Myocardin related transcription factor B (MRTFB) in Sus scrofa

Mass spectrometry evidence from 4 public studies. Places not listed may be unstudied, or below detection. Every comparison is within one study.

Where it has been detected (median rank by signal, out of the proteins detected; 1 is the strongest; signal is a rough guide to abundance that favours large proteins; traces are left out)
* pancreatic ductal organoids	#3200 of 8300 (1 study)
* pancreas	#2800 of 6500 (2 studies, 2500 to 3200)
* caudate nucleus	#2600 of 5100 (1 study)
* cerebral cortex	#2900 of 4600 (1 study)